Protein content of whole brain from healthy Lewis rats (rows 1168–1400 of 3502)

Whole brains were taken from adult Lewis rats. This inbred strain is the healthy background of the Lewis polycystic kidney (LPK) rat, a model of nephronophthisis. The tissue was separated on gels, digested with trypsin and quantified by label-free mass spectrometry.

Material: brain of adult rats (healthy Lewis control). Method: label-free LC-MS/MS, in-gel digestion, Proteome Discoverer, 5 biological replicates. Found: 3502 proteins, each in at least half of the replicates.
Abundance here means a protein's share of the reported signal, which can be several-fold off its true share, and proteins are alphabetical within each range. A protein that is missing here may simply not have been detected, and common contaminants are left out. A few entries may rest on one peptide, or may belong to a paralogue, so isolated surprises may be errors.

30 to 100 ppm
AAH64652.1 (Flot1 protein); AAI29078.1 (Rtn3 protein); AAP78761.1; AAR91693.1 (radixin); AAT65503.1 (Protein kinase C epsilon); Acadm; Acsl1; Aifm1; Aldh3a2; Ampd2; Anp32b; App; Arcn1; Arf4; Aspa; Atcay; Baiap2; Ca3; Cdc37; Cdk5; Chp1; Clu; Cox7a2.
Cox7c; Cp; Dao; Dpp10; Dync1i2; Ech1; EDL79026.1 (rCG26977, isoform CRA_a); EDL82880.1 (acetyl-Coenzyme A acyltransferase 2 (mitochondrial 3-oxoacyl-Coenzyme A thiolase), isoform CRA_f); EDL86311.1 (rCG38907, isoform CRA_a); EDL91039.1 (rCG56483, isoform CRA_a); EDL92563.1 (Golgi apparatus protein 1); EDL94579.1 (eukaryotic translation initiation factor 3, subunit 10 (theta)); EDL94692.1 (phosphoprotein enriched in astrocytes 15, isoform CRA_c); EDM03216.1 (rCG62292, isoform CRA_b); EDM04194.1 (rCG34190, isoform CRA_b); EDM04903.1 (Neuroligin 2); EDM05230.1 (phosphatidylinositol transfer protein, alpha, isoform CRA_a); EDM05381.1; EDM10176.1 (microtubule-associated protein 1b, isoform CRA_a); EDM10427.1 (rCG44679, isoform CRA_b); EDM11612.1 (rCG30449, isoform CRA_c); EDM12731.1 (similar to hypothetical protein (predicted)); EDM13401.1 (rCG21456, isoform CRA_b).
EDM15028.1 (dynein cytoplasmic 1 intermediate chain 1, isoform CRA_c); EDM18030.1 (tripartite motif protein 3, isoform CRA_a); EDM18192.1 (stromal interaction molecule 1 (predicted), isoform CRA_b); Eif2s1; Eml1; Enoph1; Enpp6; Erc2; Fgf12; Fxyd6; Gabbr2; Gcsh; Ggt7; Gpr158; Gsta1; Gstt2; Hibch; Hint3; Hpcal4; Hspa2; Iah1; Lrrc59; Lypla1.
Madd; Map7d1; Mcts1; Mfn2; Micu3; Mob4; Ndrg3; Ndufv3; Nfasc; Nit1; Nptn; NP_001005875.1 (26s proteasome non-atpase regulatory subunit 12); NP_001008314.2 (chromobox protein homolog 3); NP_001008318.1 (endoplasmic reticulum resident protein 44 precursor); NP_001009419.1 (N-acylneuraminate cytidylyltransferase); NP_001009626.1 (beta-2-glycoprotein 1 precursor); NP_001011918.1 (annexin A11); NP_001012144.1 (Protein TFG); NP_001013246.1 (Dynein light chain Tctex-type 3); NP_001013452.1 (Ras-related protein R-Ras2); NP_001013950.2 (Ribosomal protein S8-like); NP_001014173.2 (haloacid dehalogenase-like hydrolase domain-containing protein 2 precursor); NP_001014285.1 (Synaptophysin-like protein 1).
NP_001020846.1 (Tubulin beta-6 chain); NP_001029098.1 (Four and a half LIM domains protein 1 isoform 1); NP_001032432.1 (methyltransferase-like protein 7A); NP_001093979.1 (26S protease regulatory subunit 10B); NP_001094392.1 (cAMP-dependent protein kinase catalytic subunit alpha); NP_001099202.1 (protein transport protein Sec23A); NP_001099445.1 (adenylosuccinate synthetase isozyme 2); NP_001099657.2 (Splicing factor 3B subunit 3); NP_001099704.1 (Persulfide dioxygenase ETHE1, mitochondrial); NP_001100057.1 (transportin-3); NP_001100171.1 (peptidyl-prolyl cis-trans isomerase NIMA-interacting 1); NP_001100206.2 (peptidyl-prolyl cis-trans isomerase FKBP3); NP_001100443.1 (Phosphomannomutase 2); NP_001100790.1 (Proline synthase co-transcribed bacterial homolog protein); NP_001100985.1 (Heme-binding protein 2); NP_001101015.1 (Importin-7); NP_001101217.2 (rho GTPase-activating protein 1); NP_001101268.1 (Ganglioside-induced differentiation-associated protein 1-like 1); NP_001101575.1 (Membrane protein MLC1); NP_001101721.1 (Ubiquilin-2); NP_001102155.1 (Serine/arginine-rich splicing factor 4); NP_001102320.1 (Trafficking protein particle complex subunit 5); NP_001102457.1 (GTP-binding protein Di-Ras1).
NP_001102475.1 (Ras-related protein Rab-23); NP_001102483.1 (PRA1 family protein 2); NP_001104811.1 (histone cluster 2 H2A family member b); NP_001107226.1 (Glyoxylate reductase/hydroxypyruvate reductase); NP_001128018.1 (LisH domain and HEAT repeat-containing protein KIAA1468 homolog); NP_001128359.1 (5'-nucleotidase domain-containing protein 3); NP_001129138.1 (Leucine-rich repeat-containing protein 47); NP_001178536.1 (Protein S100-A13); NP_001182405.1 (Protein BRICK1); NP_001185509.1 (nascent polypeptide-associated complex subunit alpha isoform 2); NP_001258252.1 (U2 small nuclear ribonucleoprotein A'); NP_001291542.1 (Lethal(2) giant larvae protein homolog 1); NP_058726.2 (Propionyl-CoA carboxylase beta chain, mitochondrial precursor); NP_058960.2 (Proteasome activator complex subunit 1); NP_077069.3 (annexin A4); NP_077333.2 (huntingtin); NP_446313.1 (tenascin precursor); Nrxn1; Ociad1; Pcca; Pfdn2; Pgp; Pip4k2a.
Psmc2; Psmc4; Pspc1; Rab3gap2; Rab4a; Rab8a; Rad23b; Rap2b; Rpl13a; Rpl7; Rplp2; Rpn2; Rps17; Sacm1l; Scamp1; Slc25a1; Slc32a1; Slc8a1; Snrnp200; Stoml2; Stx7; Tbca; Them4.
Thtpa; Tiprl; Tmod2; Tomm20; Tomm34; Tprg1l; Tuba8; Txnrd1; XP_001054247.1 (small nuclear ribonucleoprotein Sm D2); XP_001061259.1 (wiskott-Aldrich syndrome protein family member 3 isoform X2); XP_001081519.2 (meiosis-specific coiled-coil domain-containing protein MEIOC isoform X1); XP_002726116.1 (60S ribosomal protein L8); XP_002727031.1 (endonuclease domain-containing 1 protein); XP_002728643.1 (40S ribosomal protein S12-like); XP_003749274.1 (triple functional domain protein isoform X1); XP_003751688.1 (heterogeneous nuclear ribonucleoprotein A0 isoform X1); XP_003751730.1 (high mobility group protein B3 isoform X1); XP_003754543.3 (methylmalonyl-CoA mutase, mitochondrial); XP_006221824.1 (solute carrier family 25 member 51-like isoform X2); XP_006221968.1 (kinectin isoform X1); XP_006222439.1 (LYR motif-containing protein 4); XP_006224894.1 (calcium-dependent secretion activator 2 isoform X1); XP_006225409.1 (receptor-type tyrosine-protein phosphatase delta isoform X33).
XP_006225787.1 (tudor domain-containing protein 15 isoform X1); XP_006227001.1 (collagen alpha-3(VI) chain isoform X10); XP_006227685.1 (syntaxin-binding protein 5 isoform X1); XP_006227808.1 (ethylmalonyl-CoA decarboxylase isoform X1); XP_006228170.1 (transcription intermediary factor 1-beta isoform X1); XP_006229796.1 (beta-arrestin-1 isoform X1); XP_006230548.1 (type I inositol 1,4,5-trisphosphate 5-phosphatase isoform X1); XP_006230739.1 (O-acetyl-ADP-ribose deacetylase MACROD1 isoform X1); XP_006231075.1 (pre-mRNA-processing factor 19 isoform X1); XP_006232202.1 (tumor protein D52 isoform X1); XP_006232634.1 (tropomyosin alpha-3 chain isoform X7); XP_006234514.1 (catenin delta-1 isoform X1); XP_006234767.1 (ER membrane protein complex subunit 7 isoform X1); XP_006234888.1 (microtubule-associated protein 1A isoform X1); XP_006234927.1 (tumor suppressor p53-binding protein 1 isoform X1); XP_006234956.1 (biliverdin reductase A isoform X1); XP_006238415.1 (PC4 and SFRS1-interacting protein isoform X1); XP_006238570.1 (UPF0587 protein C1orf123 homolog isoform X1); XP_006239128.1 (syntaxin-12 isoform X1); XP_006240544.1 (glutaredoxin-related protein 5, mitochondrial isoform X1); XP_006241513.1 (methionine--tRNA ligase, cytoplasmic isoform X1); XP_006243850.1 (coiled-coil domain-containing protein 51 isoform X1); XP_006244377.1 (MICOS complex subunit MIC13 isoform X2).
XP_006246539.1 (guanylate kinase isoform X1); XP_006247014.2 (flotillin-2 isoform X3); XP_006247923.1 (tubulin-specific chaperone D isoform X1); XP_006247987.1 (THO complex subunit 4 isoform X1); XP_006248643.1 (eukaryotic translation initiation factor 4 gamma 1 isoform X1); XP_006250057.1 (ATP-dependent RNA helicase A isoform X1); XP_006250491.1 (3'(2'),5'-bisphosphate nucleotidase 1 isoform X1); XP_006251204.1 (grpE protein homolog 1, mitochondrial isoform X1); XP_006251449.1 (H2A histone family, member V isoform X1); XP_006251698.1 (UPF0568 protein C14orf166 homolog isoform X1); XP_006251718.1 (protein transport protein Sec24C isoform X1); XP_006254985.1 (NAD-dependent malic enzyme, mitochondrial isoform X1); XP_008757718.1 (hepatoma-derived growth factor-related protein 3 isoform X1); XP_008759896.1 (spectrin alpha chain, non-erythrocytic 1 isoform X2); XP_008763323.1 (phosphatidylinositol 4-phosphate 5-kinase type-1 gamma isoform X1); XP_008769054.1 (exportin-7 isoform X1); XP_008772040.1 (isochorismatase domain-containing protein 1); XP_008772839.1 (adenylate cyclase type 9 isoform X1); XP_017445683.1 (LOW QUALITY PROTEIN: 60S ribosomal protein L7a-like); XP_017446062.1 (catenin delta-2 isoform X2); XP_017446628.1 (serine/threonine-protein kinase DCLK1 isoform X3); XP_017448565.1 (small lysine-rich protein 1 isoform X1); XP_017452795.1 (mitochondrial Rho GTPase 1 isoform X1).
XP_017452806.1 (SWI/SNF-related matrix-associated actin-dependent regulator of chromatin subfamily E member 1 isoform X1); XP_017456059.1 (WD repeat-containing protein 37 isoform X1); XP_017459318.1 (dystonin isoform X1).